# Cricetulus griseus Mitochondrial proton/calcium exchanger protein (I79_011094)

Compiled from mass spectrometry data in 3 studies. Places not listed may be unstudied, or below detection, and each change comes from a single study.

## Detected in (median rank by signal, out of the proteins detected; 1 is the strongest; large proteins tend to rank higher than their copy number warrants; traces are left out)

- CHO-K1GS cells	no. 220 of 4700 (1 study)
- CHO-K1 cells	no. 800 of 5000 (2 studies, 410 to 1200)

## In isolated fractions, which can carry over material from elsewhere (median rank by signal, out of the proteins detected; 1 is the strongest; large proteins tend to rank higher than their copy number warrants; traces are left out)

- CHO cells, subcellular fractions pooled	no. 540 of 4600 (1 study)